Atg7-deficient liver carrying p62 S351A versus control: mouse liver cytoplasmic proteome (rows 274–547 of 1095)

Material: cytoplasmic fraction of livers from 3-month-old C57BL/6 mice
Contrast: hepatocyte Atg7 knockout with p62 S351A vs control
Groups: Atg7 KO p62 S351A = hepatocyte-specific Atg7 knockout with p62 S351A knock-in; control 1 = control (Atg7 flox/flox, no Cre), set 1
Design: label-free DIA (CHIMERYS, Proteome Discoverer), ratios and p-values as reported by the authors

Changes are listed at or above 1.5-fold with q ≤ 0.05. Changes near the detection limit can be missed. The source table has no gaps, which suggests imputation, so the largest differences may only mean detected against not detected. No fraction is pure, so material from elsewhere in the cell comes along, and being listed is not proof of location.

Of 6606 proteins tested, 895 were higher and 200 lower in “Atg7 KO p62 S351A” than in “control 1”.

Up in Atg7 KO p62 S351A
gene	description	fold
Hk2	Hexokinase-2	5.7×
Map1lc3b	Microtubule-associated protein 1 light chain 3 beta	5.7×
Pgd	6-phosphogluconate dehydrogenase, decarboxylating	5.7×
Itga8	Integrin alpha-8	5.7×
Ephx1	Epoxide hydrolase 1	5.7×
Tmem41a	Transmembrane protein 41A	5.7×
Plaat3	Phospholipase A and acyltransferase 3	5.7×
Casp12	Caspase-12	5.6×
Mfsd5	Molybdate-anion transporter	5.6×
Mcm2	DNA replication licensing factor MCM2	5.6×
Myh14	Myosin-14	5.5×
Tnfaip8	Tumor necrosis factor alpha-induced protein 8	5.5×
Keap1	Kelch-like ECH-associated protein 1	5.5×
Ca13	Carbonic anhydrase 13	5.5×
Cc2d1b	Coiled-coil and C2 domain-containing protein 1B	5.4×
Q9CRC3	UPF0235 protein C15orf40 homolog	5.4×
Rcn3	Reticulocalbin-3	5.4×
Bloc1s6	Biogenesis of lysosome-related organelles complex 1 subunit 6	5.3×
Pfkp	ATP-dependent 6-phosphofructokinase, platelet type	5.3×
Gstm4	Glutathione S-transferase Mu 4	5.3×
Nudt13	NAD(P)H pyrophosphatase NUDT13, mitochondrial	5.3×
Agrn	Agrin	5.2×
Agpat1	1-acyl-sn-glycerol-3-phosphate acyltransferase alpha	5.2×
Akr1b7	Aldo-keto reductase family 1 member B7	5.2×
Tmem62	Transmembrane protein 62	5.1×
Lacc1	Purine nucleoside phosphorylase LACC1	5.1×
Ireb2	Iron-responsive element-binding protein 2	5.1×
Prkar1a	cAMP-dependent protein kinase type I-alpha regulatory subunit	5×
Pygm	Glycogen phosphorylase, muscle form	5×
Abhd4	(Lyso)-N-acylphosphatidylethanolamine lipase	5×
Entpd2	Ectonucleoside triphosphate diphosphohydrolase 2	4.9×
Dpysl3	Dihydropyrimidinase-related protein 3	4.9×
Serpinh1	Serpin H1	4.9×
Gstm1	Glutathione S-transferase Mu 1	4.9×
Cbx5	Chromobox protein homolog 5	4.8×
Entpd5	Ectonucleoside triphosphate diphosphohydrolase 5	4.8×
Nedd4l	E3 ubiquitin-protein ligase NEDD4-like	4.8×
Pigx	GPI alpha-1,4-mannosyltransferase I, stabilizing subunit	4.8×
Dph1	2-(3-amino-3-carboxypropyl)histidine synthase subunit 1	4.8×
G6pdx	Glucose-6-phosphate 1-dehydrogenase X	4.8×
Gabarapl2	Gamma-aminobutyric acid receptor-associated protein-like 2	4.8×
Mfsd10	Major facilitator superfamily domain-containing protein 10	4.7×
Fibp	Acidic fibroblast growth factor intracellular-binding protein	4.7×
Tes	Testin	4.7×
Pdpr	Pyruvate dehydrogenase phosphatase regulatory subunit, mitochondrial	4.7×
Pltp	Phospholipid transfer protein	4.7×
Tap2	Antigen peptide transporter 2	4.7×
Cdc23	Cell division cycle protein 23 homolog	4.7×
Tcf25	Ribosome quality control complex subunit TCF25	4.6×
Hs2st1	Heparan sulfate 2-O-sulfotransferase 1	4.6×
Hp	Haptoglobin	4.6×
Bscl2	Seipin	4.6×
Mcm6	DNA replication licensing factor MCM6	4.6×
Ugdh	UDP-glucose 6-dehydrogenase	4.6×
Eogt	EGF domain-specific O-linked N-acetylglucosamine transferase	4.6×
Marcks	Myristoylated alanine-rich C-kinase substrate	4.6×
Adgre5	Adhesion G protein-coupled receptor E5	4.6×
Gas6	Growth arrest-specific protein 6	4.6×
Poglut3	Protein O-glucosyltransferase 3	4.6×
Ghdc	GH3 domain-containing protein	4.5×
Myh10	Myosin-10	4.5×
Csrp1	Cysteine and glycine-rich protein 1	4.5×
Fhl2	Four and a half LIM domains protein 2	4.5×
Wipf1	WAS/WASL-interacting protein family member 1	4.5×
Fip1l1	Pre-mRNA 3'-end-processing factor FIP1	4.5×
Eml1	Echinoderm microtubule-associated protein-like 1	4.5×
Mospd3	Motile sperm domain-containing protein 3	4.5×
Tor3a	Torsin-3A	4.4×
C2	Complement C2	4.4×
Tapbp	Tapasin	4.4×
Mcm5	DNA replication licensing factor MCM5	4.4×
Tnip1	TNFAIP3-interacting protein 1	4.3×
Ermp1	Endoplasmic reticulum metallopeptidase 1	4.3×
Lum	Lumican	4.3×
Tep1	Telomerase protein component 1	4.3×
Mogat2	2-acylglycerol O-acyltransferase 2	4.3×
Tdrp	Testis development-related protein	4.3×
Tbce	Tubulin-specific chaperone E	4.3×
Nhsl3	NHS-like protein 3	4.3×
Irf2bp2	Interferon regulatory factor 2-binding protein 2	4.2×
Uckl1	Uridine-cytidine kinase-like 1	4.2×
S100a9	Protein S100-A9	4.2×
Wdr44	WD repeat-containing protein 44	4.2×
B3GNT2	N-acetyllactosaminide beta-1,3-N-acetylglucosaminyltransferase 2	4.2×
Rcn2	Reticulocalbin-2	4.2×
Cbr1	Carbonyl reductase [NADPH] 1	4.2×
Slc35d1	Nucleotide sugar transporter SLC35D1	4.1×
Anxa2	Annexin A2	4.1×
Ttc39a	Tetratricopeptide repeat protein 39A	4.1×
Cetn3	Centrin-3	4.1×
Pdp1	[Pyruvate dehydrogenase [acetyl-transferring]]-phosphatase 1, mitochondrial	4.1×
Dnajc10	DnaJ homolog subfamily C member 10	4.1×
Ubl7	Ubiquitin-like protein 7	4.1×
Pakap	PALM2-AKAP2 fusion protein	4.1×
Itih3	Inter-alpha-trypsin inhibitor heavy chain H3	4.1×
Serpinb6	Serpin B6	4.1×
Borcs6	BLOC-1-related complex subunit 6	4.1×
Blvrb	Flavin reductase (NADPH)	4×
Poglut1	Protein O-glucosyltransferase 1	4×
S100a8	Protein S100-A8	4×
Pigo	GPI ethanolamine phosphate transferase 3, catalytic subunit	4×
Tap1	Antigen peptide transporter 1	4×
Cbl	E3 ubiquitin-protein ligase CBL	4×
Acox3	Peroxisomal acyl-coenzyme A oxidase 3	4×
Tmem230	Transmembrane protein 230	3.9×
Ptpn21	Tyrosine-protein phosphatase non-receptor type 21	3.9×
Acox2	Peroxisomal acyl-coenzyme A oxidase 2	3.9×
Camlg	Guided entry of tail-anchored proteins factor CAMLG	3.9×
Agps	Alkyldihydroxyacetonephosphate synthase, peroxisomal	3.9×
Cstb	Cystatin-B	3.9×
Arl6ip5	PRA1 family protein 3	3.9×
Ifih1	Interferon-induced helicase C domain-containing protein 1	3.8×
Tbc1d20	TBC1 domain family member 20	3.8×
Cnpy4	Protein canopy homolog 4	3.8×
Cybc1	Cytochrome b-245 chaperone 1	3.8×
Cdh1	Cadherin-1	3.8×
Serpina7	Thyroxine-binding globulin	3.8×
Mlkl	Mixed lineage kinase domain-like protein	3.8×
Myo1f	Unconventional myosin-If	3.8×
Mvp	Major vault protein	3.7×
Anxa1	Annexin A1	3.7×
Clu	Clusterin	3.7×
Epb41l1	Band 4.1-like protein 1	3.7×
Sptlc2	Serine palmitoyltransferase 2	3.6×
Irgq	Immunity-related GTPase family Q protein	3.6×
Sppl2a	Signal peptide peptidase-like 2A	3.6×
Zdhhc5	Palmitoyltransferase ZDHHC5	3.6×
Oga	Protein O-GlcNAcase	3.6×
Fitm2	Acyl-coenzyme A diphosphatase FITM2	3.5×
Plod3	Multifunctional procollagen lysine hydroxylase and glycosyltransferase LH3	3.5×
Pak1	Serine/threonine-protein kinase PAK 1	3.5×
Msrb3	Methionine-R-sulfoxide reductase B3, mitochondrial	3.5×
Lgals3	Galectin-3	3.5×
Arhgap1	Rho GTPase-activating protein 1	3.5×
Ckb	Creatine kinase B-type	3.5×
Arl5a	ADP-ribosylation factor-like protein 5A	3.4×
Smpd2	Sphingomyelin phosphodiesterase 2	3.4×
Heph	Hephaestin	3.4×
Vim	Vimentin	3.4×
Cand2	Cullin-associated NEDD8-dissociated protein 2	3.4×
Hprt1	Hypoxanthine-guanine phosphoribosyltransferase	3.4×
Tpd52	Tumor protein D52	3.4×
Spats2	Spermatogenesis-associated serine-rich protein 2	3.4×
Mindy3	Ubiquitin carboxyl-terminal hydrolase MINDY-3	3.3×
Ptgfrn	Prostaglandin F2 receptor negative regulator	3.3×
Carmil1	F-actin-uncapping protein LRRC16A	3.3×
Gstm2	Glutathione S-transferase Mu 2	3.3×
Rcn1	Reticulocalbin-1	3.3×
C1ra	Complement C1r-A subcomponent	3.3×
Naip2	Baculoviral IAP repeat-containing protein 1b	3.3×
Sptlc1	Serine palmitoyltransferase 1	3.3×
Flna	Filamin-A	3.3×
Tagln2	Transgelin-2	3.3×
Ldhb	L-lactate dehydrogenase B chain	3.3×
Tnc	Tenascin	3.3×
Pex11a	Peroxisomal membrane protein 11A	3.3×
Ubqln2	Ubiquilin-2	3.3×
Sowahc	Ankyrin repeat domain-containing protein SOWAHC	3.3×
C4bpa	C4b-binding protein	3.3×
Ap3s1	AP-3 complex subunit sigma-1	3.2×
Znrf2	E3 ubiquitin-protein ligase ZNRF2	3.2×
Inppl1	Phosphatidylinositol 3,4,5-trisphosphate 5-phosphatase 2	3.2×
Eepd1	Endonuclease/exonuclease/phosphatase family domain-containing protein 1	3.2×
Pfn2	Profilin-2	3.2×
Ap1g2	AP-1 complex subunit gamma-like 2	3.2×
Lnpep	Leucyl-cystinyl aminopeptidase	3.2×
Iqgap1	Ras GTPase-activating-like protein IQGAP1	3.2×
Arhgap18	Rho GTPase-activating protein 18	3.2×
Lamc1	Laminin subunit gamma-1	3.2×
Dym	Dymeclin	3.2×
Hao1	2-Hydroxyacid oxidase 1	3.2×
Prune1	Exopolyphosphatase PRUNE1	3.2×
Qsox2	Sulfhydryl oxidase 2	3.2×
Pea15	Astrocytic phosphoprotein PEA-15	3.2×
Cds2	Phosphatidate cytidylyltransferase 2	3.1×
Pgs1	CDP-diacylglycerol--glycerol-3-phosphate 3-phosphatidyltransferase, mitochondrial	3.1×
Rab11fip1	Rab11 family-interacting protein 1	3.1×
Pkm	Pyruvate kinase PKM	3.1×
Spg11	Spatacsin	3.1×
Upp1	Uridine phosphorylase 1	3.1×
Lgals1	Galectin-1	3.1×
Rbm43	RNA-binding protein 43	3.1×
Rab34	Ras-related protein Rab-34	3.1×
Aaas	Aladin	3.1×
Fbln1	Fibulin-1	3.1×
Bloc1s4	Biogenesis of lysosome-related organelles complex 1 subunit 4	3.1×
Pofut1	GDP-fucose protein O-fucosyltransferase 1	3×
Chpt1	Cholinephosphotransferase 1	3×
Prkci	Protein kinase C iota type	3×
Tor1b	Torsin-1B	3×
Pfkfb2	6-phosphofructo-2-kinase/fructose-2,6-bisphosphatase 2	3×
Q6PIU9	Uncharacterized protein FLJ45252 homolog	3×
Eppk1	Epiplakin	3×
Pgm3	Phosphoacetylglucosamine mutase	3×
Stk10	Serine/threonine-protein kinase 10	3×
Anxa3	Annexin A3	3×
Plscr1	Phospholipid scramblase 1	3×
Tmem135	Transmembrane protein 135	3×
Src	Proto-oncogene tyrosine-protein kinase Src	3×
RtcA	RNA 3'-terminal phosphate cyclase	3×
Epdr1	Mammalian ependymin-related protein 1	2.9×
Pawr	PRKC apoptosis WT1 regulator protein	2.9×
Trim2	Tripartite motif-containing protein 2	2.9×
Mapk3	Mitogen-activated protein kinase 3	2.9×
Txnrd1	Thioredoxin reductase 1, cytoplasmic	2.9×
Map4k4	Mitogen-activated protein kinase kinase kinase kinase 4	2.9×
Bloc1s5	Biogenesis of lysosome-related organelles complex 1 subunit 5	2.9×
Ces2e	Pyrethroid hydrolase Ces2e	2.9×
Pfkfb1	6-phosphofructo-2-kinase/fructose-2,6-bisphosphatase 1	2.9×
Jmjd7	Bifunctional peptidase and (3S)-lysyl hydroxylase Jmjd7	2.9×

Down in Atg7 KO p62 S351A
gene	protein name	fold
Fgg	Fibrinogen gamma chain	1.7×
Slc25a13	Electrogenic aspartate/glutamate antiporter SLC25A13, mitochondrial	1.7×
Dbt	Lipoamide acyltransferase component of branched-chain alpha-keto acid dehydrogenase complex, mitochondrial	1.7×
Aspdh	Aspartate dehydrogenase domain-containing protein	1.7×
Slc25a44	Solute carrier family 25 member 44	1.7×
Ppt2	Lysosomal thioesterase PPT2	1.7×
Uqcrb	Cytochrome b-c1 complex subunit 7	1.7×
Asl	Argininosuccinate lyase	1.7×
Uqcrc2	Cytochrome b-c1 complex subunit 2, mitochondrial	1.7×
Haao	3-hydroxyanthranilate 3,4-dioxygenase	1.7×
Gba1	Lysosomal acid glucosylceramidase	1.7×
Uqcrfs1	Cytochrome b-c1 complex subunit Rieske, mitochondrial	1.7×
Acaa2	3-ketoacyl-CoA thiolase, mitochondrial	1.7×
Abat	4-aminobutyrate aminotransferase, mitochondrial	1.7×
Sult1b1	Sulfotransferase 1B1	1.7×
Uroc1	Urocanate hydratase	1.7×
Ptms	Parathymosin	1.7×
Slc2a2	Solute carrier family 2, facilitated glucose transporter member 2	1.7×
Endog	Endonuclease G, mitochondrial	1.7×
Slc25a11	Mitochondrial 2-oxoglutarate/malate carrier protein	1.7×
Iqgap2	Ras GTPase-activating-like protein IQGAP2	1.7×
Etfa	Electron transfer flavoprotein subunit alpha, mitochondrial	1.7×
Ugt2a3	UDP-glucuronosyltransferase 2A3	1.7×
Afmid	Kynurenine formamidase	1.6×
Phb1	Prohibitin 1	1.6×
Sfxn5	Sideroflexin-5	1.6×
Fahd1	Oxaloacetate tautomerase FAHD1, mitochondrial	1.6×
Mmut	Methylmalonyl-CoA mutase, mitochondrial	1.6×
Cox5b	Cytochrome c oxidase subunit 5B, mitochondrial	1.6×
Etfb	Electron transfer flavoprotein subunit beta	1.6×
Aass	Alpha-aminoadipic semialdehyde synthase, mitochondrial	1.6×
Agmat	Guanidino acid hydrolase, mitochondrial	1.6×
Pals2	Protein PALS2	1.6×
Hdhd3	Haloacid dehalogenase-like hydrolase domain-containing protein 3	1.6×
Aldh4a1	Delta-1-pyrroline-5-carboxylate dehydrogenase, mitochondrial	1.6×
Acat1	Acetyl-CoA acetyltransferase, mitochondrial	1.6×
Ca8	Carbonic anhydrase-related protein	1.6×
Cpt2	Carnitine O-palmitoyltransferase 2, mitochondrial	1.6×
Gcdh	Glutaryl-CoA dehydrogenase, mitochondrial	1.6×
Acadl	Long-chain specific acyl-CoA dehydrogenase, mitochondrial	1.6×
Nags	N-acetylglutamate synthase, mitochondrial	1.6×
Mccc2	Methylcrotonoyl-CoA carboxylase beta chain, mitochondrial	1.6×
Lactb	Serine beta-lactamase-like protein LACTB, mitochondrial	1.6×
Ak2	Adenylate kinase 2, mitochondrial	1.6×
Hmgcs2	Hydroxymethylglutaryl-CoA synthase, mitochondrial	1.6×
Ssr3	Translocon-associated protein subunit gamma	1.6×
Sdhd	Succinate dehydrogenase [ubiquinone] cytochrome b small subunit, mitochondrial	1.6×
Aldh6a1	Methylmalonate-semialdehyde/malonate-semialdehyde dehydrogenase [acylating], mitochondrial	1.5×
Septin2	Septin-2	1.5×
Gcsh	Glycine cleavage system H protein, mitochondrial	1.5×
Xpnpep3	Xaa-Pro aminopeptidase 3	1.5×
Fabp1	Fatty acid-binding protein, liver	1.5×
Tpd52l1	Tumor protein D53	1.5×
Slc25a22	Mitochondrial glutamate carrier 1	1.5×
Ehd3	EH domain-containing protein 3	1.5×
Aldh9a1	4-trimethylaminobutyraldehyde dehydrogenase	1.5×
Acadvl	Very long-chain specific acyl-CoA dehydrogenase, mitochondrial	1.5×
Ak3	GTP:AMP phosphotransferase AK3, mitochondrial	1.5×
Sdhb	Succinate dehydrogenase [ubiquinone] iron-sulfur subunit, mitochondrial	1.5×
Hykk	Hydroxylysine kinase	1.5×
Mccc1	Methylcrotonoyl-CoA carboxylase subunit alpha, mitochondrial	1.5×
Adhfe1	Hydroxyacid-oxoacid transhydrogenase, mitochondrial	1.5×
Ssr1	Translocon-associated protein subunit alpha	1.5×
Selenoo	Protein adenylyltransferase SelO, mitochondrial	1.5×